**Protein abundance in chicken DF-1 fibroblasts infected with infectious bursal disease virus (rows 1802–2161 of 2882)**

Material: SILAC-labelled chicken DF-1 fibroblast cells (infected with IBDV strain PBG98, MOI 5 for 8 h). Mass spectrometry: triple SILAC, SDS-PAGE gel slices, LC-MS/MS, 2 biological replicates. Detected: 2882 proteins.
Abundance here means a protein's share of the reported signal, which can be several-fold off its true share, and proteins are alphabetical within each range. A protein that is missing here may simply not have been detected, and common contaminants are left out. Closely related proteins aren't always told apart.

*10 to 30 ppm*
* ABCC1 (Multidrug resistance-associated protein 1)
* ANKMY2 (Ankyrin repeat and MYND domain-containing protein 2)
* APOA1 (Apolipoprotein A-I)
* CCZ1 (Vacuolar fusion protein CCZ1 homolog)
* CHMP4B (Charged multivesicular body protein 4b)
* CHMP6 (Charged multivesicular body protein 6)
* CHST3 (Carbohydrate sulfotransferase 3)
* CNOT7 (CCR4-NOT transcription complex subunit 7)
* DCK2 (Deoxycytidine kinase 2)
* DHX30 (ATP-dependent RNA helicase DHX30)
* HMGB2 (High mobility group protein B2)
* KIF2A (Kinesin-like protein KIF2A)
* LAMP1 (Lysosome-associated membrane glycoprotein 1)
* LSG1 (Large subunit GTPase 1 homolog)
* MAGT1 (Dolichyl-diphosphooligosaccharide--protein glycosyltransferase subunit MAGT1)
* MMP2 (72 kDa type IV collagenase)
* MOV10 (Putative helicase MOV-10)
* MYD88 (Myeloid differentiation primary response protein MyD88)
* NP_001004413.3 (nicastrin precursor)
* NP_001006320.2 (trafficking protein particle complex subunit 4)
* NP_001006452.2 (ribosomal protein uL30-like)
* NP_001006481.2 (translation initiation factor eIF2B subunit beta)
* NP_001006524.2 (myc box-dependent-interacting protein 1)
* NP_001006568.1 (ATP-dependent RNA helicase DDX19B)
* NP_001006579.1 (ribosome biogenesis protein NSA2 homolog)
* NP_001025558.2 (E3 ubiquitin-protein ligase ARIH1)
* NP_001025716.1 (F-box only protein 22)
* NP_001025861.2 (nucleoporin NUP188)
* NP_001026028.2 (ADP-ribosylation factor GTPase-activating protein 1)
* NP_001028817.1 (bifunctional epoxide hydrolase 2)
* NP_001034402.1 (clathrin light chain A)
* NP_001035002.2 (small ribosomal subunit protein mS26)
* NP_001074348.1 (FXYD domain-containing ion transport regulator 6 precursor)
* NP_001091003.1 (ATP synthase subunit e, mitochondrial)
* NP_001091106.1 (NADH dehydrogenase [ubiquinone] 1 alpha subcomplex subunit 5)
* NP_001091115.1 (protein FAM3C)
* NP_001188416.2 (B-cell lymphoma/leukemia 10)
* NP_001264291.1 (small nuclear ribonucleoprotein F)
* NP_001264366.1 (pleckstrin-2)
* NP_001264496.2 (lysophospholipase-like protein 1)
* NP_001264641.1 (copper transport protein ATOX1)
* NP_001264666.2 (synapse-associated protein 1)
* NP_001264758.1 (dynactin subunit 6)
* NP_001265021.1 (small ribosomal subunit protein mS35 isoform 2)
* NP_001265036.1 (ADP-sugar pyrophosphatase)
* NP_001269129.1 (ES1 protein homolog, mitochondrial-like)
* NP_001278335.1 (aminolevulinate dehydratase)
* NP_001289039.1 (mitochondrial import inner membrane translocase subunit Tim8 A)
* NP_001308527.2 (tRNA (guanine-N(7)-)-methyltransferase non-catalytic subunit WDR4)
* NP_001341793.1 (DNA replication complex GINS protein SLD5)
* NP_001376460.1 (mitochondrial import receptor subunit TOM22 homolog)
* NP_001376611.1 (torsin-1B precursor)
* NP_001384143.1 (perilipin-2 isoform 1)
* NP_001384337.1 (angio-associated migratory cell protein isoform 2)
* NP_996864.2 (nicotinate phosphoribosyltransferase)
* NUF2 (Kinetochore protein Nuf2)
* P02612 (Myosin regulatory light chain 2, smooth muscle major isoform)
* PIP4K2A (Phosphatidylinositol 5-phosphate 4-kinase type-2 alpha)
* PPAT (Amidophosphoribosyltransferase)
* PRRC1 (Protein PRRC1)
* Q08393 (Glutathione S-transferase)
* RAB8A (Ras-related protein Rab-8A)
* RIOX1 (Ribosomal oxygenase 1)
* RPAP3 (RNA polymerase II-associated protein 3)
* RRP12 (RRP12-like protein)
* SMU1 (WD40 repeat-containing protein SMU1)
* SURF1 (Surfeit locus protein 1)
* TMEM30A (Cell cycle control protein 50A)
* UFSP2 (Ufm1-specific protease 2)
* VAMP7 (Vesicle-associated membrane protein 7)
* WLS (Protein wntless homolog)
* XP_001235016.2 (ras-related protein Rab-7b isoform X1)
* XP_003641983.2 (SHC SH2 domain-binding protein 1)
* XP_003642463.1 (28S ribosomal protein S23, mitochondrial)
* XP_004938592.1 (gamma-tubulin complex component 3 isoform X3)
* XP_004940554.2 (peroxidasin homolog isoform X2)
* XP_004943431.1 (COP9 signalosome complex subunit 7b isoform X3)
* XP_004946034.1 (protein transport protein Sec16A isoform X9)
* XP_004950962.2 (2-amino-3-ketobutyrate coenzyme A ligase, mitochondrial)
* XP_015128553.2 (trans-1,2-dihydrobenzene-1,2-diol dehydrogenase)
* XP_015133604.2 (DNA mismatch repair protein Msh6 isoform X1)
* XP_015133866.2 (fatty-acid amide hydrolase 2)
* XP_015133935.1 (glypican-4 isoform X1)
* XP_015135394.1 (E3 ubiquitin-protein ligase SMURF2 isoform X3)
* XP_015135707.1 (coiled-coil domain-containing protein 90B, mitochondrial isoform X1)
* XP_015137907.2 (prostaglandin reductase 3 isoform X1)
* XP_015137958.1 (nucleoporin SEH1 isoform X3)
* XP_015139204.2 (protein FAM98A isoform X1)
* XP_015140431.3 (UMP-CMP kinase 2, mitochondrial)
* XP_015140531.1 (polymerase delta-interacting protein 3 isoform X1)
* XP_015142117.1 (phosphatidylinositol 4-phosphate 3-kinase C2 domain-containing subunit alpha isoform X2)
* XP_015143167.2 (serine/threonine-protein kinase Nek9 isoform X2)
* XP_015143402.1 (protein phosphatase 1A isoform X3)
* XP_015143625.2 (2-aminoethanethiol dioxygenase)
* XP_015145071.1 (metaxin-2 isoform X2)
* XP_015146772.3 (uroporphyrinogen decarboxylase)
* XP_015146837.1 (uncharacterized protein LOC424740 isoform X2)
* XP_015149397.2 (gem-associated protein 5)
* XP_015149544.1 (RNA-binding protein 27 isoform X3)
* XP_015149819.1 (MICAL-like protein 2 isoform X4)
* XP_015149981.2 (ubiquitin domain-containing protein UBFD1)
* XP_015151037.1 (mitochondrial dicarboxylate carrier isoform X1)
* XP_015151703.1 (leukocyte surface antigen CD47 isoform X4)
* XP_015152693.2 (uncharacterized protein KIAA2013 homolog)
* XP_015152993.2 (nudC domain-containing protein 3 isoform X2)
* XP_015153153.1 (regulator of nonsense transcripts 2 isoform X2)
* XP_015153998.2 (phosphomevalonate kinase isoform X1)
* XP_015155125.2 (alpha-N-acetylglucosaminidase)
* XP_015155461.2 (NADH dehydrogenase [ubiquinone] iron-sulfur protein 7, mitochondrial)
* XP_015156982.1 (biotin--protein ligase isoform X4)
* XP_024998564.2 (protein PBDC1)
* XP_024998573.2 (R3H and coiled-coil domain-containing protein 1)
* XP_024999342.2 (LIX1-like protein)
* XP_025000286.1 (tubulin-folding cofactor B isoform X1)
* XP_025001560.1 (glutaryl-CoA dehydrogenase, mitochondrial)
* XP_025002129.2 (mitochondrial inner membrane protein OXA1L isoform X1)
* XP_025003172.2 (tyrosine-protein phosphatase non-receptor type 23 isoform X1)
* XP_025003377.2 (LSM8 homolog, U6 small nuclear RNA associated isoform X1)
* XP_025006124.1 (condensin complex subunit 3 isoform X1)
* XP_025011115.1 (dnaJ homolog subfamily A member 3, mitochondrial isoform X1)
* XP_040501946.1 (exosome complex component MTR3)
* XP_040504181.1 (sodium-dependent serotonin transporter-like)
* XP_040506004.1 (28S ribosomal protein S17, mitochondrial isoform X1)
* XP_040508422.1 (peroxisomal membrane protein 11B)
* XP_040509103.1 (SWI/SNF-related matrix-associated actin-dependent regulator of chromatin subfamily E member 1 isoform X2)
* XP_040509336.1 (unconventional myosin-Id isoform X6)
* XP_040510927.1 (polyadenylate-binding protein 2)
* XP_040511047.1 (protein YIF1B)
* XP_040511598.1 (mothers against decapentaplegic homolog 4-like)
* XP_040512375.1 (ubiquilin-1 isoform X4)
* XP_040513171.2 (E3 ubiquitin-protein ligase HUWE1, partial)
* XP_040513192.1 (U4/U6.U5 tri-snRNP-associated protein 2 isoform X1)
* XP_040553674.1 (condensin complex subunit 1 isoform X1)
* XP_040554761.1 (RNA-binding motif protein, X chromosome isoform X4)
* XP_040554807.1 (ras-related protein Rab-9A isoform X1)
* XP_040557071.1 (dnaJ homolog subfamily C member 17 isoform X2)
* XP_040558096.1 (E3 ubiquitin-protein ligase HECTD1 isoform X9)
* XP_040558483.1 (methylated-DNA--protein-cysteine methyltransferase isoform X5)
* XP_040559112.1 (cell division cycle and apoptosis regulator protein 1 isoform X5)
* XP_040563012.1 (ubiquitin-protein ligase E3A isoform X4)
* XP_046755217.1 (unconventional myosin-Ie isoform X3)
* XP_046755679.1 (pleckstrin homology domain-containing family F member 1)
* XP_046756333.1 (GTP-binding protein SAR1b isoform X1)
* XP_046757005.1 (cation-dependent mannose-6-phosphate receptor isoform X4)
* XP_046757842.1 (inactive glycosyltransferase 25 family member 3 isoform X2)
* XP_046757984.1 (retinoid-inducible serine carboxypeptidase isoform X2)
* XP_046758659.1 (clustered mitochondria protein homolog isoform X3)
* XP_046758698.1 (A-kinase anchor protein 1, mitochondrial)
* XP_046758832.1 (kinesin-like protein KIF3B isoform X1)
* XP_046759412.1 (DNA polymerase delta subunit 2 isoform X2)
* XP_046759987.1 (transcriptional repressor p66-beta isoform X4)
* XP_046761356.1 (prostaglandin reductase 1 isoform X1)
* XP_046777622.1 (5-AMP-activated protein kinase subunit gamma-2 isoform X6)
* XP_046779124.1 (ras-related protein Rab-5A isoform X1)
* XP_046780725.1 (exocyst complex component 3 isoform X1)
* XP_046781833.1 (ATP-dependent zinc metalloprotease YME1L1 isoform X1)
* XP_046788598.1 (acyl-protein thioesterase 1 isoform X4)
* XP_046797614.1 (pyruvate dehydrogenase protein X component, mitochondrial isoform X1)
* XP_046797707.1 (ribonuclease H2 subunit B isoform X7)
* XP_046798505.1 (ergosterol biosynthetic protein 28 homolog isoform X2)
* XP_046798887.1 (ectonucleoside triphosphate diphosphohydrolase 1 isoform X7)
* XP_046799721.1 (oxysterol-binding protein-related protein 11 isoform X4)
* XP_046799742.1 (endoplasmic reticulum junction formation protein lunapark isoform X5)
* XP_046799886.1 (protein mono-ADP-ribosyltransferase PARP14)
* XP_046800637.1 (ubiquitin carboxyl-terminal hydrolase 24 isoform X5)
* XP_414526.7 (prenylcysteine oxidase-like)
* XP_414700.4 (haloacid dehalogenase-like hydrolase domain-containing protein 2)
* XP_414798.1 (protein BUD31 homolog)
* XP_414851.5 (Na(+)/H(+) exchange regulatory cofactor NHE-RF2 isoform X1)
* XP_415011.5 (acetyl-coenzyme A synthetase 2-like, mitochondrial isoform X1)
* XP_415487.2 (endonuclease G, mitochondrial)
* XP_415850.1 (tax1-binding protein 3)
* XP_417327.3 (microtubule-associated proteins 1A/1B light chain 3A)
* XP_417438.3 (helicase with zinc finger domain 2)
* XP_417475.4 (acyl-coenzyme A thioesterase 8)
* XP_417719.6 (lysine-specific histone demethylase 1A isoform X1)
* XP_417833.3 (UDP-glucose 4-epimerase isoform X3)
* XP_418112.1 (vacuolar-sorting protein SNF8)
* XP_418132.1 (interferon-induced 35 kDa protein)
* XP_418246.6 (gamma-interferon-inducible lysosomal thiol reductase isoform X1)
* XP_418441.3 (WASH complex subunit 5)
* XP_418580.5 (poly(A) RNA polymerase, mitochondrial)
* XP_419250.5 (guanine nucleotide exchange factor MSS4)
* XP_420399.5 (histone PARylation factor 1)
* XP_420559.7 (enolase-phosphatase E1)
* XP_421192.1 (vesicle transport through interaction with t-SNAREs homolog 1B)
* XP_421304.6 (galactocerebrosidase isoform X1)
* XP_421386.4 (tRNA (adenine(58)-N(1))-methyltransferase catalytic subunit TRMT61A)
* XP_421735.4 (arsenite methyltransferase isoform X2)
* XP_421951.2 (FAST kinase domain-containing protein 2, mitochondrial)
* XP_422081.4 (transmembrane protein 177)
* XP_422273.4 (quinone oxidoreductase-like protein 2)
* XP_422311.1 (RNA 3-terminal phosphate cyclase)
* XP_422542.2 (cystathionine gamma-lyase)
* XP_422593.5 (U2 snRNP-associated SURP motif-containing protein isoform X1)
* XP_423888.1 (BRCA2 and CDKN1A-interacting protein)
* XP_424380.2 (erlin-2)
* XP_424417.3 (glyoxylate reductase/hydroxypyruvate reductase)
* XP_426159.7 (reticulocalbin-1)
* XP_426216.3 (transmembrane protein 214 isoform X2)
* XP_426396.6 (39S ribosomal protein L16, mitochondrial)
* XP_426503.4 (PDZ and LIM domain protein 1 isoform X6)
* XRN2 (5'-3' exoribonuclease 2)

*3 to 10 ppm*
* APMAP (Adipocyte plasma membrane-associated protein)
* ARMC1 (Armadillo repeat-containing protein 1)
* CCNB2 (G2/mitotic-specific cyclin-B2)
* CELF2 (CUGBP Elav-like family member 2)
* CREG1 (Protein CREG1)
* DDX42 (ATP-dependent RNA helicase DDX42)
* Kifbp (KIF-binding protein)
* KPNA1 (Importin subunit alpha-5)
* LAMTOR3 (Ragulator complex protein LAMTOR3)
* MTERF3 (Transcription termination factor 3, mitochondrial)
* NADSYN1 (Glutamine-dependent NAD(+) synthetase)
* NCBP1 (Nuclear cap-binding protein subunit 1)
* NP_001001328.1 (vitamin K epoxide reductase complex subunit 1-like protein 1)
* NP_001006190.1 (serine/threonine-protein phosphatase PP1-gamma catalytic subunit)
* NP_001006233.2 (methionine aminopeptidase 2)
* NP_001006308.1 (U5 small nuclear ribonucleoprotein 40 kDa protein)
* NP_001006366.2 (large ribosomal subunit protein uL3m)
* NP_001006396.2 (WD repeat-containing protein 43)
* NP_001006492.2 (actin-related protein 10)
* NP_001007889.1 (elongin-C)
* NP_001012615.1 (ATP-binding cassette sub-family D member 3)
* NP_001012792.2 (FH1/FH2 domain-containing protein 1)
* NP_001025224.1 (large ribosomal subunit protein mL48)
* NP_001025857.2 (protein GPR107 precursor)
* NP_001026063.2 (replication protein A 32 kDa subunit)
* NP_001026678.3 (transmembrane protein 65)
* NP_001038137.2 (calpain-1 catalytic subunit)
* NP_001074352.1 (ubiquitin-conjugating enzyme E2 G1)
* NP_001096671.2 (E3 UFM1-protein ligase 1)
* NP_001161200.2 (alpha-N-acetylgalactosaminidase precursor)
* NP_001185533.1 (maspardin isoform 2)
* NP_001185580.1 (CD99 antigen precursor)
* NP_001186429.2 (actin nucleation-promoting factor WASL)
* NP_001186445.2 (exosome complex component RRP40)
* NP_001186447.1 (large ribosomal subunit protein bL21m)
* NP_001264336.1 (endoribonuclease LACTB2)
* NP_001264438.1 (cytochrome c oxidase subunit VIa polypeptide 1 isoform 1)
* NP_001264444.2 (protein NipSnap homolog 1)
* NP_001264487.2 (transport and Golgi organization protein 1 homolog precursor)
* NP_001264642.1 (ras-related protein Rab-24)
* NP_001264644.1 (U3 small nucleolar ribonucleoprotein protein IMP4)
* NP_001264725.1 (transcription initiation factor TFIID subunit 9B)
* NP_001264786.1 (kinetochore protein Spc25)
* NP_001264847.1 (5-deoxynucleotidase HDDC2)
* NP_001264944.1 (prefoldin subunit 4)
* NP_001264966.1 (protein MIX23 isoform 3)
* NP_001289022.1 (protein FAM136A)
* NP_001289036.1 (cytochrome c oxidase subunit NDUFA4)
* NP_001289095.1 (immediate early response 3-interacting protein 1 precursor)
* NP_001289124.1 (mitochondrial import inner membrane translocase subunit Tim13)
* NP_001308539.2 (THO complex subunit 1 isoform 2)
* NP_001376223.2 (interleukin-1 receptor-associated kinase 4)
* NP_001376380.2 (proteasome adapter and scaffold protein ECM29)
* NP_001382851.1 (vitamin K epoxide reductase complex subunit 1 precursor)
* NP_001384224.1 (nucleolar protein 56 isoform 3)
* PPP4R2 (Serine/threonine-protein phosphatase 4 regulatory subunit 2)
* RFC2 (Replication factor C subunit 2)
* SIGMAR1 (Sigma non-opioid intracellular receptor 1)
* STRBP (Spermatid perinuclear RNA-binding protein)
* TFCP2 (Transcription factor CP2)
* UQCRFS1 (Cytochrome b-c1 complex subunit Rieske, mitochondrial)
* VMA21 (Vacuolar ATPase assembly integral membrane protein VMA21)
* WASHC1 (WASH complex subunit 1)
* XPO4 (Exportin-4)
* XP_001231333.4 (peptidyl-prolyl cis-trans isomerase C)
* XP_003640374.2 (protein SCO2 homolog, mitochondrial)
* XP_003640432.2 (chronophin)
* XP_003641111.2 (kinase D-interacting substrate of 220 kDa isoform X10)
* XP_003641144.1 (lys-63-specific deubiquitinase BRCC36)
* XP_003642469.2 (nuclear pore complex protein Nup88)
* XP_004941685.2 (RNA polymerase II-associated protein 1 isoform X2)
* XP_004942445.2 (MARVEL domain-containing protein 1)
* XP_004947874.1 (alpha-taxilin isoform X2)
* XP_015128751.2 (cytochrome c oxidase subunit 5B, mitochondrial)
* XP_015129796.3 (AP-2 complex subunit sigma)
* XP_015130850.4 (proline dehydrogenase 1, mitochondrial)
* XP_015135278.3 (28S ribosomal protein S2, mitochondrial isoform X1)
* XP_015135587.2 (pumilio homolog 3 isoform X1)
* XP_015136977.1 (protein MON2 homolog isoform X3)
* XP_015140557.2 (retinol dehydrogenase 14)
* XP_015140747.1 (synaptic functional regulator FMR1 isoform X5)
* XP_015143415.1 (protein Smaug homolog 1 isoform X4)
* XP_015144248.4 (39S ribosomal protein L43, mitochondrial)
* XP_015144800.1 (ribulose-phosphate 3-epimerase isoform X1)
* XP_015145572.2 (ATP-binding cassette sub-family B member 6)
* XP_015145599.1 (mannose-1-phosphate guanyltransferase alpha isoform X2)
* XP_015146678.2 (nucleoporin NDC1)
* XP_015151562.2 (transcription elongation factor SPT6)
* XP_015151891.1 (syntaxin-16 isoform X1)
* XP_015152064.1 (ubiquitin-conjugating enzyme E2 C)
* XP_015154137.1 (secretory carrier-associated membrane protein 3)
* XP_015155030.2 (migration and invasion enhancer 1)
* XP_015156781.2 (serine protease HTRA2, mitochondrial isoform X3)
* XP_015156816.2 (probable N-acetyltransferase camello)
* XP_024998749.1 (nuclear inhibitor of protein phosphatase 1 isoform X1)
* XP_024999225.2 (pre-B-cell leukemia transcription factor-interacting protein 1 isoform X2)
* XP_025001454.2 (peptidyl-prolyl cis-trans isomerase FKBP11)
* XP_025002619.2 (sacsin isoform X2)
* XP_025003474.1 (triple functional domain protein isoform X4)
* XP_025004967.1 (glutathione S-transferase kappa 1 isoform X1)
* XP_025005477.1 (alpha-adducin isoform X21)
* XP_025008862.1 (diphthine methyl ester synthase isoform X2)
* XP_025009579.1 (paired amphipathic helix protein Sin3a isoform X1)
* XP_025010635.1 (septin-8 isoform X3)
* XP_025011426.2 (smoothelin isoform X1)
* XP_040506825.1 (E3 ubiquitin-protein ligase Itchy homolog isoform X2)
* XP_040509198.1 (solute carrier family 25 member 39 isoform X2)
* XP_040509279.1 (ORM1-like protein 3 isoform X2)
* XP_040510832.1 (signal transducer and activator of transcription 6 isoform X4)
* XP_040512598.1 (carnitine O-acetyltransferase-like)
* XP_040512771.1 (THO complex subunit 6 homolog isoform X1, partial)
* XP_040513158.1 (multifunctional procollagen lysine hydroxylase and glycosyltransferase LH3-like isoform X1, partial)
* XP_040515126.1 (beta-arrestin-1 isoform X4)
* XP_040522226.1 (protein SON isoform X5)
* XP_040552599.1 (dnaJ homolog subfamily C member 13 isoform X3)
* XP_040553214.1 (cancer-related nucleoside-triphosphatase isoform X1)
* XP_040555447.1 (wolframin isoform X2)
* XP_040558337.1 (annexin A7 isoform X1)
* XP_040558626.1 (calcium uptake protein 1, mitochondrial isoform X3)
* XP_046754597.1 (E3 ubiquitin-protein ligase TRIP12 isoform X9)
* XP_046754780.1 (retinal rod rhodopsin-sensitive cGMP 3,5-cyclic phosphodiesterase subunit delta isoform X2)
* XP_046755586.1 (zinc finger CCCH domain-containing protein 18 isoform X4)
* XP_046755963.1 (MICOS complex subunit MIC25 isoform X4)
* XP_046756247.1 (guided entry of tail-anchored proteins factor CAMLG isoform X1)
* XP_046757963.1 (syntaxin-8 isoform X3)
* XP_046759590.1 (serine/threonine-protein phosphatase with EF-hands 1)
* XP_046762141.1 (DNA-directed RNA polymerase II subunit RPB7 isoform X1)
* XP_046781631.1 (YTH domain-containing family protein 3 isoform X2)
* XP_046781667.1 (serine/threonine-protein kinase 3 isoform X2)
* XP_046794210.1 (plexin domain-containing protein 2 isoform X3)
* XP_046795514.1 (atlastin-2 isoform X12)
* XP_046796500.1 (cohesin subunit SA-2 isoform X7)
* XP_046799288.1 (inositol 1,4,5-trisphosphate receptor-interacting protein isoform X2)
* XP_046799723.1 (sorting nexin-4 isoform X2)
* XP_046799888.1 (N-myc-interactor isoform X1)
* XP_046800832.1 (oxysterol-binding protein-related protein 9 isoform X5)
* XP_046800834.1 (FAS-associated factor 1 isoform X3)
* XP_414188.1 (ER membrane protein complex subunit 8)
* XP_414651.4 (cytochrome b-c1 complex subunit 8)
* XP_415183.1 (transmembrane protein 119)
* XP_415544.3 (U4/U6 small nuclear ribonucleoprotein Prp4)
* XP_415686.1 (guanine nucleotide-binding protein subunit alpha-13)
* XP_415770.2 (TATA-binding protein-associated factor 2N isoform X1)
* XP_415871.6 (protein phosphatase 1E isoform X1)
* XP_417859.2 (m7GpppX diphosphatase)
* XP_418224.2 (DNA-directed RNA polymerases I, II, and III subunit RPABC1)
* XP_418230.1 (armadillo repeat-containing protein 6)
* XP_418679.1 (replication protein A 14 kDa subunit)
* XP_420409.3 (histone-lysine N-methyltransferase SETD7)
* XP_420858.2 (charged multivesicular body protein 3)
* XP_421253.1 (pinin)
* XP_421661.4 (lysosomal acid lipase/cholesteryl ester hydrolase)
* XP_422135.6 (rab3 GTPase-activating protein catalytic subunit isoform X2)
* XP_422186.2 (chloride channel CLIC-like protein 1 isoform X1)
* XP_424238.6 (phytanoyl-CoA dioxygenase, peroxisomal)
* XP_424458.4 (signal peptidase complex catalytic subunit SEC11C)
* YP_010037840.1 (NADH dehydrogenase subunit 1 (mitochondrion))